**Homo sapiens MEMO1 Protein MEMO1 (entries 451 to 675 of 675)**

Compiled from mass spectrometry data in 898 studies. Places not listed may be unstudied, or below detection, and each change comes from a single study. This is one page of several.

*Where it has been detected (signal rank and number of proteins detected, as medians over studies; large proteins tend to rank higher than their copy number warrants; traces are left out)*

* SK-BR-3 cells; #3000 of 5600 (3 studies, 1500 to 3600)
* induced neurons; #3600 of 7600 (3 studies, 1900 to 4800)
* cancer cell lines; #3400 of 6900 (2 studies, 2100 to 4700)
* SK-N-SH cells (Homo sapiens with Severe acute respiratory syndrome coronavirus 2); #2800 of 4600 (1 study)
* SK-N-BE(2) cells (Homo sapiens with Human alphaherpesvirus 3); #3100 of 5600 (1 study)
* pericytes (Homo sapiens with Human immunodeficiency virus 1 with Severe acute respiratory syndrome coronavirus 2); #3300 of 6500 (1 study)
* vertebra; #3100 of 5700 (1 study)
* induced pluripotent stem cells; #3700 of 7800 (12 studies, middle half 3300 to 4000)
* SK-MEL-239 cells; #2900 of 4700 (1 study)
* HMC3 cells; #3800 of 8100 (2 studies, 2300 to 5200)
* premotor cortex; #2600 of 3700 (1 study)
* K029A cells; #3400 of 6600 (1 study)
* frontal cortex; #3100 of 5500 (2 studies, 2400 to 3900)
* TT cells; #3800 of 8100 (1 study)
* NCI-H660 cells; #4100 of 9500 (1 study)
* astrocytes (Homo sapiens with Human immunodeficiency virus 1 with Severe acute respiratory syndrome coronavirus 2); #3200 of 5600 (1 study)
* pluripotent stem cells; #3200 of 5600 (1 study)
* intestinal organoid monolayers (Homo sapiens with microbial community); #3400 of 6300 (1 study)
* Panc 10.05 cells; #3200 of 5500 (1 study)
* cerebral organoids; #3600 of 7200 (4 studies, 2000 to 4800)
* CaOV3 cells; #3100 of 5000 (1 study)
* CD8+ CAR-T cells; #3400 of 6400 (1 study)
* pericytes (Homo sapiens with Severe acute respiratory syndrome coronavirus 2); #3500 of 6500 (1 study)
* JHOC-5 cells; #3600 of 6900 (2 studies, 3000 to 4200)
* iPSC-derived myoblasts; #3300 of 5700 (1 study)
* LNCaP AI cells; #3600 of 6700 (1 study)
* osteoblasts; #3700 of 7100 (1 study)
* AC16 cells; #3500 of 6500 (2 studies, 3000 to 4100)
* embryonic stem cells; #4200 of 9000 (3 studies, 3000 to 4200)
* giant cell tumor of bone cells; #3700 of 7000 (1 study)
* iPSC-derived cardiomyocytes; #3500 of 6400 (4 studies, 2200 to 4600)
* RC-K8 cells; #3900 of 7800 (1 study)
* pancreatic duct-like organoids; #3100 of 5000 (2 studies, 2500 to 3800)
* KYSE-270 cells; #4100 of 8300 (1 study)
* testis; #3400 of 5700 (1 study)
* Huh7 xenograft tumor (Homo sapiens with Mus musculus); #3000 of 4400 (1 study)
* 293T cells; #3300 of 5400 (2 studies, 2200 to 4400)
* SNU-C5 cells (Homo sapiens with Escherichia coli); #4300 of 9100 (1 study)
* Caco-2 cells (Homo sapiens with Severe acute respiratory syndrome coronavirus 2); #3200 of 5100 (4 studies, 2300 to 4300)
* gastric cancer cell lines; #3900 of 7500 (1 study)
* DAOY cells; #3500 of 5900 (2 studies, 2800 to 4200)
* SU.86.86 cells; #4000 of 7900 (1 study)
* MEL202 R625G-DEG cells; #4100 of 7900 (1 study)
* blastocyst; #3500 of 5800 (1 study)
* embryoid bodies; #3900 of 7200 (1 study)
* Calu-3 cells; #4000 of 7400 (2 studies, 3000 to 4900)
* CA1 region of hippocampus; #3400 of 5300 (1 study)
* HFFF2 cells; #3800 of 6700 (1 study)
* sperm; #3300 of 5000 (2 studies, 3200 to 3400)
* luminal progenitor cells; #3600 of 5800 (1 study)
* LGG275 astrocytoma cells; #3400 of 5300 (1 study)
* MCF7 and T47D cells; #4000 of 7400 (1 study)
* SNU-C5 cells; #4200 of 8000 (1 study)
* iPSC-derived midbrain progenitor cells; #3800 of 6700 (1 study)
* T-ALL cells; #4100 of 7500 (1 study)
* VL-17A cells; #3700 of 6100 (1 study)
* hepatic stellate cells; #3800 of 6400 (1 study)
* IGROV1 cells; #3400 of 5200 (1 study)
* Capan-2 cells; #3400 of 4900 (1 study)
* SK-N-BE(2) cells; #3600 of 5600 (1 study)
* ovarian clear cell carcinoma cells; #3800 of 6100 (1 study)
* pancreatic stroma; #3500 of 5300 (1 study)
* CD4+CCR6+ T cells; #3500 of 5000 (1 study)
* HEK293 Flp-In cells; #4500 of 8400 (1 study)
* bone marrow plasma cells; #3800 of 5900 (1 study)
* Huh7 cells (Homo sapiens with Severe acute respiratory syndrome coronavirus 2); #3800 of 5900 (2 studies, 2800 to 4700)
* 293T cells (Homo sapiens with Severe acute respiratory syndrome coronavirus 2); #4300 of 7600 (1 study)
* pleura; #3700 of 5500 (1 study)
* brain; #3700 of 5700 (2 studies, 3500 to 4000)
* peripheral blood mononuclear cells; #3900 of 6300 (3 studies, 2000 to 4000)
* KM12 cells; #4100 of 6700 (1 study)
* midbrain organoids; #4000 of 6300 (1 study)
* OV231 cells; #4200 of 7200 (1 study)
* T-REx-293 cells; #4200 of 7100 (2 studies, 3300 to 5200)
* TEX cells; #4100 of 6800 (1 study)
* LPS141 cells; #4100 of 6600 (1 study)
* A549-hACE2 cells (Homo sapiens with Severe acute respiratory syndrome coronavirus 2); #4100 of 6700 (1 study)
* naive T cells; #3700 of 5400 (1 study)
* HFFF2 cells (Homo sapiens with Human betaherpesvirus 5); #4200 of 6800 (1 study)
* HaCaT cells (Homo sapiens with Human alphaherpesvirus 1); #4100 of 6600 (1 study)
* DKFZ-BT66 cells; #3800 of 5700 (1 study)
* A549-hACE2 cells; #4200 of 6700 (1 study)
* 1BR3-hTERT cells; #4400 of 7400 (1 study)
* pelvis; #3800 of 5400 (1 study)
* induced hepatocytes; #3900 of 5900 (1 study)
* neural stem cells; #4800 of 8400 (2 studies, 3600 to 5900)
* prefrontal cortex; #4800 of 8500 (1 study)
* PEO1 cells; #4100 of 6300 (1 study)
* JJN-3 cells; #4900 of 8400 (1 study)
* iPSC-derived cardiac cells; #4400 of 6800 (1 study)
* MFM223 and MDA-MB-231 cells; #4500 of 6900 (1 study)
* iPSC-derived retinal pigment epithelium; #4700 of 7600 (1 study)
* pancreas; #4300 of 6200 (3 studies, 2200 to 4300)
* valve interstitial cells; #4700 of 7600 (1 study)
* COR-L24 cells; #5000 of 8500 (1 study)
* breast; #4400 of 6600 (2 studies, 3900 to 4900)
* OCI-Ly1 cells; #4900 of 7900 (1 study)
* hippocampal graft (Homo sapiens with Mus musculus); #4900 of 7600 (1 study)
* iPSC-derived neural cells; #5400 of 8300 (1 study)
* NCI-H929 cells; #5600 of 8500 (1 study)

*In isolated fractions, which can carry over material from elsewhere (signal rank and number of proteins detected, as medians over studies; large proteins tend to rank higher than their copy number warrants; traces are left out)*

* MHCCLM3 cells, extracellular vesicles; #210 of 1500 (1 study)
* MHCC97L cells, extracellular vesicles; #240 of 1500 (1 study)
* IMR-90 cells, insoluble fraction; #820 of 7300 (1 study)
* A549 cells, late endosomes (Homo sapiens with Influenza A virus); #1000 of 7200 (1 study)
* retina, RIPA buffer extract; #890 of 4600 (1 study)
* retina, lysis buffer extract; #1100 of 4400 (1 study)
* pancreatic ductal adenocarcinoma cells, secretome; #890 of 3100 (1 study)
* fibroblasts, cytosol (Homo sapiens with Murine respirovirus); #1300 of 5900 (1 study)
* SW480 cells, culture medium; #1300 of 5100 (1 study)
* fibroblasts, cytosol; #1400 of 6100 (1 study)
* A549 cells, early endosomes (Homo sapiens with Influenza A virus); #1600 of 7400 (1 study)
* LS1034 cells, culture medium; #1600 of 5700 (1 study)
* engineered vascular tissue, ECM-enriched extract (guanidine); #1900 of 7800 (1 study)
* engineered vascular tissue, soluble extract; #2200 of 8100 (1 study)

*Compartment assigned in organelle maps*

* cytosol; U2OS cells, HEK293 cells, iPSC-CMs, CFBE41o- cells, A549 cells

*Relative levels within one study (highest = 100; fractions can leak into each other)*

* SK-BR-3 cells 100, HCC1954 cells 75, HCC1937 cells 68, LCC2 cells 65, down to BT-549 cells 47
* BT-20 cells 100, MDA-MB-157 cells 83, HCC38 cells 75, HCC1143 cells 74, down to SUM149PT cells 58
* SUM185PE cells 100, MDA-MB-468 cells 85, HCC1937 cells 74, MDA-MB-453 cells 69, down to BT-549 cells 52
* foreskin fibroblasts 100, embryoid bodies 58, induced pluripotent stem cells 53
* HT-29 cells 100, RKO cells 94, induced pluripotent stem cells 47
* foreskin fibroblasts 100, embryonic stem cells 63, embryoid bodies 54
* ACHN cells 100, ECRF24 cells 94, Caki-1 cells 69, A-498 cells 55, down to Caki-2 cells 34
* ME-1 cells 100, SIG-M5 cells 87, RS4;11 cells 82, MM1 cells 79, down to UT-7 cells 24
* SK-MEL-3 cells 100, SH-4 cells 81, RPMI-7951 cells 66, A375 cells 55, down to G-361 cells 44
* foreskin fibroblasts 100, 2102Ep cells 45
* CAL-33 cells 100, SK-N-AS cells 70, HEK293T cells 41, Jurkat cells 28
* HuH-1 cells 100, SNU-182 cells 78, HLF cells 68, PLC/PRF/5 cells 67, down to Hep3B cells 21
* BLM cells 100, SK-MEL-2 cells 75, A431 cells 74, SK-MEL-147 cells 62, down to LPS141 cells 26
* HPAC cells 100, AsPC-1 cells 58, SW1990 cells 39, MIA PaCa-2 cells 37, down to PANC-1 cells 33
* U2OS cells 100, K562 cells 81, RKO cells 78, HEK293 cells 75, down to Jurkat cells 11
* HuH-1 cells 100, SNU-182 cells 78, HLF cells 68, PLC/PRF/5 cells 66, down to Hep3B cells 21
* KURAMOCHI cells 100, SK-OV-3 cells 84, A2780 cells 78, ES-2 cells 78, down to OVSAHO cells 36
* fractions of MDA-MB-231 cells: small extracellular vesicles 100, large extracellular vesicles 62, motile vesicles 42, blebbisomes 35

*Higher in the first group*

* BRAF-inhibitor-resistant human A375R melanoma cells selected with PLX4032 | CR-1-31-B (10 nM, 36 h) vs DMSO | 1.8× (n=4)
* primary B cells isolated from human peripheral blood and cultured | EBV infection (2 days) vs uninfected | 1.4× (n=3)
* primary B cells isolated from human peripheral blood and cultured | EBV infection (4 days) vs uninfected | 1.8× (n=3)
* primary B cells isolated from human peripheral blood and cultured | EBV infection (7 days) vs uninfected | 1.7× (n=3)
* primary B cells isolated from human peripheral blood and cultured | EBV infection (14 days) vs uninfected | 1.7× (n=3)
* primary B cells isolated from human peripheral blood and cultured | EBV infection (28 days) vs uninfected | 1.7× (n=3)
* brain tissue from human donors | c9+FTLD-TDP vs healthy control | 1.6× (n=10)
* surgically resected breast tissue from patients with triple-negative breast cancer | triple-negative breast tumor vs matched adjacent non-tumor tissue | 1.9× (n=9)
* human Calu-3 cells | SARS-CoV-2 infection (24 h) vs mock | 1.5× (n=3)
* human CHLA-10 Ewing sarcoma cells with doxycycline-inducible EWSR1-FLI1 shRNA | doxycycline-induced EWSR1-FLI1 knockdown vs untreated | 1.7× (n=3)
* laser-microdissected epithelial cells from human fallopian tube lesions and high-grade serous carcinoma | invasive carcinoma vs FOXJ1-negative epithelium | 1.7× (n=6)
* proliferative early-passage human IMR90 lung fibroblasts | Inflachromene (5 days) vs untreated | 1.6× (n=3)
* human iPSC-derived cardiomyocytes | day 60 vs day 5 of maturation, wild type | 5.6× (n=3)
* human iPSC-derived cardiomyocytes | day 60 vs day 5 of maturation, cTnC D65A mutant | 4× (n=3)
* human induced pluripotent stem cells differentiated into keratinocytes in culture | day 17 of differentiation vs day 0 | 1.6× (n=5)
* human induced pluripotent stem cells differentiated into keratinocytes in culture | passage 0 vs day 17 of differentiation | 1.6× (n=5)
* left ventricular myocardial tissue of human adults | aortic valve stenosis vs mitral valve regurgitation | 1.9× (n=17)
* lung tissue of non-small cell lung cancer patients | lung tumor vs normal tumor-adjacent tissue | 1.6× (n=25)
* conditioned medium of immortalized Duchenne muscular dystrophy human myotubes | SETDB1 knockdown vs control siRNA, both with TGFb1 | quantified only in siSETDB1 + TGFb (n=3)
* formalin-fixed paraffin-embedded pancreas tissue from people | pancreatic ductal adenocarcinoma vs normal | 1.9× (n=9)
* human RD embryonal rhabdomyosarcoma cells | STAU1 knockdown vs control | 1.5× (n=3)
* human induced pluripotent stem cell-derived retinal pigment epithelium monolayers | 48 h after enzymatic dissociation vs undissociated monolayer | 1.4× (n=3)
* right ventricular myocardium of human hearts | HFrEF with right ventricular dysfunction vs non-failing donor hearts | 2.2× (n=10)
* human RPE1 cells arrested in G1 with palbociclib | palbociclib alone (enlarged) vs palbociclib plus Torin1 for 6 days | 1.4× (n=3)
* human SH-SY5Y neuroblastoma cells | retinoic acid (7 days) vs vehicle | 2.1× (n=3)
* human SH-SY5Y neuroblastoma cells | differentiated vs undifferentiated, wild type | 2.6× (n=3)
* sonicate fluid from arthroplasty components removed at revision surgery from people | periprosthetic joint infection vs non-infectious arthroplasty failure | 1.9× (n=24)
* chromatin fraction of human U2OS ARH3 knockout cells | olaparib vs DMSO, both ARH3 knockout with 90 min H2O2 | 1.8× (n=4)
* human WERI-RB1 retinoblastoma cells | etoposide-resistant WERI-ETOR vs parental WERI-RB1 | 1.7× (n=5)

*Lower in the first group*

* human acute myeloid leukaemia cells | TGS1 knockdown vs control shRNA | 1.5× (n=3)
* human cerebral organoids derived from stem cells | day 43 vs day 0 of differentiation | 1.7× (n=4)
* 10-week cortical organoids differentiated from human induced pluripotent stem cells vs human induced pluripotent stem cells (UCLiOO017-A-1 line) | cortical organoids (IDMA medium) vs undifferentiated iPSCs | 2× (n=3)
* 10-week cortical organoids differentiated from human induced pluripotent stem cells vs human induced pluripotent stem cells (UCLiOO017-A-1 line) | cortical organoids (BrainPhys medium) vs undifferentiated iPSCs | 1.6× (n=3)
* human HFF-1 foreskin fibroblasts | HCMV infection (72 h) vs mock, in wild-type cells | 1.8× (n=4)
* human HFF-1 foreskin fibroblasts | HCMV infection (72 h) vs mock, in ZAP knockout cells | 1.7× (n=4)
* human HFFF-TERT fibroblasts | MG132 (from 2 h after infection) vs no MG132, in vaccinia virus infection at 12 h | 1.3× (n=3)
* human HL-60 clone 15 cells | sodium butyrate plus IL-5 (5 days) vs undifferentiated | 1.5× (n=4)
* human HMC3 microglial cells | Torin2 (24 h) vs DMSO | 1.6× (n=3)
* human Huh7 hepatoma cells | MERS-CoV infection (24 h) vs mock | 1.4× (n=3)
* human imBMEP-A immortalized bone marrow erythroid progenitor cells | day 7 vs day 0 of differentiation | 3.8× (n=8)
* H9 human embryonic stem cells differentiating into induced neurons by NGN2 induction | day 2 vs day 0 of neuronal differentiation | 1.5× (n=2)
* H9 human embryonic stem cells differentiating into induced neurons by NGN2 induction | day 4 vs day 0 of neuronal differentiation | 1.4× (n=2)
* H9 human embryonic stem cells differentiating into induced neurons by NGN2 induction | day 6 vs day 0 of neuronal differentiation | 1.5× (n=2)
* human induced pluripotent stem cells 201B7 vs human dermal fibroblasts HDF1388 in culture | iPSC 201B7 vs parental dermal fibroblasts | 2.6× (n=3)
* human KOLF2.1J iPSCs differentiated into neurons in culture | day 7 of neuronal differentiation vs undifferentiated iPSCs | 1.6× (n=5)
* human KOLF2.1J iPSCs differentiated into neurons in culture | day 10 of neuronal differentiation vs undifferentiated iPSCs | 1.6× (n=5)
* human KOLF2.1J iPSCs differentiated into neurons in culture | day 14 of neuronal differentiation vs undifferentiated iPSCs | 1.7× (n=5)
* human KOLF2.1J iPSCs differentiated into neurons in culture | day 21 of neuronal differentiation vs undifferentiated iPSCs | 1.7× (n=5)
* human Ff-I01 iPSCs differentiated into hepatocyte-like cells in 2D culture | day 4 of differentiation vs day 0 iPSCs | 1.7× (n=2)
* human Ff-I01 iPSCs differentiated into hepatocyte-like cells in 2D culture | day 7 of differentiation vs day 0 iPSCs | 2× (n=3)
* human Ff-I01 iPSCs differentiated into hepatocyte-like cells in 2D culture | day 9 of differentiation vs day 0 iPSCs | 2.1× (n=3)
* human Ff-I01 iPSCs differentiated into hepatocyte-like cells in 2D culture | day 11 of differentiation vs day 0 iPSCs | 3.5× (n=3); this study has 3 more such comparisons
* liver tissue from patients with hepatocellular carcinoma | hepatocellular carcinoma tumor vs adjacent non-tumor tissue | 2.3× (n=124)
* formalin-fixed paraffin-embedded liver tissue from patients with hepatocellular carcinoma | lymphocyte-rich hepatocellular carcinoma vs adjacent normal tissue | 1.7× (n=13)
* immune cell-depleted cell pellets (tumor, hepatocyte and stromal cells) from liver tissue of patients with hepatocellular carcinoma | hepatocellular carcinoma tumor vs adjacent non-tumorous liver | 2.3× (n=29)
* human LX2 hepatic stellate cells | A-83-01 vs no inhibitor, both with TGFb | 1.6× (n=3)
* monocyte-derived myeloid cells from healthy human blood donors vs monocytes from healthy human blood donors | M1 macrophages vs monocytes | 2.2× (n=3)
* human MCF7 breast cancer cells | long-term estrogen-deprived (LTED) vs parental, both serum-starved and unstimulated | 1.8× (n=3)
* human MCF7 breast cancer cells | long-term estrogen-deprived (LTED) cells in their own estrogen-free medium vs parental cells in normal medium | 1.6× (n=3)
* human MCF7 breast cancer cells | long-term estrogen deprivation vs parental regular medium | 1.5× (n=3)
* human MDA-MB-231 breast cancer cells vs human MCF-10A breast epithelial cells | MDA-MB-231 triple-negative breast cancer cells vs non-tumorigenic MCF-10A cells | 2.4× (n=9)
* human PaTu-8902 pancreatic cancer cells | 500 nM brequinar (7 days) vs DMSO | 1.6× (n=3)
* human PaTu-8902 pancreatic cancer cells | 5 uM brequinar (7 days) vs DMSO | 1.5× (n=3)
* in vitro differentiated human SGBS adipocytes | 10 µM TBBPA vs DMSO (8 days) | 1.5× (n=4)
* in vitro differentiated human SGBS adipocytes | 10 µM TCBPA vs DMSO (8 days) | 1.5× (n=4)
* human SH-SY5Y neuroblastoma cells | retinoic acid in 10% FBS for 6 days vs undifferentiated | 1.9× (n=3)
* human pluripotent stem cells differentiating into cerebral organoids | 8 days vs 0 min of differentiation | 1.3× (n=4)
* patient-derived SU-DIPGXIII diffuse midline glioma cells | FB23-2 (8 µM, 24 h) vs DMSO | quantified only in DMSO control (n=3)
* human SW620 colorectal cancer cells | oxaliplatin vs untreated, both with OGT knockdown | 3.3× (n=3)

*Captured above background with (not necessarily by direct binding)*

* Halo-tag affinity purifications from transiently transfected human 293T cells | Halo-SAP25 del110-119 pull-down vs Halo alone | quantified only in SAP25 del110-119 (n=3)
* Strep affinity pull-downs from human HEK293T cells | TwinStrep-AMPK alpha1 pull-down vs vector control pull-down | 9.1× (n=3)
* streptavidin pull-downs of biotinylated proteins from human HEK293 T-REx cells expressing miniTurboID-V5 | PRICKLE2 miniTurboID vs miniTurboID alone | 3× (n=5)
* StcE E447D mucin pull-downs from human K562 leukemia cell lysate vs human K562 leukemia cell lysate | StcE E447D pull-down vs unenriched lysate | 7.7× (n=3)
* BAR pull-downs from human MCF7 cells | ERα BAR vs no-primary-antibody control | 4.5× (n=3)
* streptavidin pull-downs of cell-surface proximity-labelled human MEL562 melanoma cells | TLR7 probe vs IgG control | 5.8× (n=3)

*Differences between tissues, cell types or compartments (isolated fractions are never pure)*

* Homo sapiens | embryonal carcinoma cells vs foreskin fibroblasts | 2.1× lower (n=3)
* Homo sapiens A549 cells | late vs early endosomes, infected without amphotericin B | 1.9× higher (n=3)
* Homo sapiens CD4+ T cells | nucleus vs cytosol, resting cells | 3.5× lower (n=3)
* Homo sapiens CD4+ T cells | membrane/organelle fraction vs cytosol, resting cells | 2× lower (n=3)
* conditioned medium of human DiFi colorectal cancer cells | exomeres vs extracellular vesicle pellet, 2D culture | 4.5× lower (n=3)
* conditioned medium of human DiFi colorectal cancer cells | supermeres vs extracellular vesicle pellet, 2D culture | 2.7× lower (n=3)
* conditioned medium of human DiFi colorectal cancer cells | supermeres vs extracellular vesicle pellet, 3D culture | quantified only in EV pellet 3D (n=3)
* Homo sapiens | fibroblasts vs iPSCs | 1.9× higher (n=3)
* Homo sapiens | foreskin fibroblasts vs H9 embryonic stem cells | 1.6× higher (n=3)
* Homo sapiens | foreskin fibroblasts vs HS980 embryonic stem cells | 1.6× higher (n=3)
* Homo sapiens | HLE cells vs PH5CH hepatocytes | 1.8× higher (n=3)
* Homo sapiens | HT-29 cells vs iPSCs | 2.1× higher (n=3)
* Homo sapiens | HUVECs vs iPSCs | 3.4× higher (n=3)
* Homo sapiens | KURAMOCHI vs OVSAHO cells | 2.8× higher (n=6)
* Homo sapiens | KURAMOCHI vs CAOV3 cells | 1.7× higher (n=6)
* extracellular vesicles from human MDA-MB-231 breast cancer cells | MoVes vs small EVs | 2.3× lower (n=3)
* Homo sapiens | RKO cells vs iPSCs | 2× higher (n=3)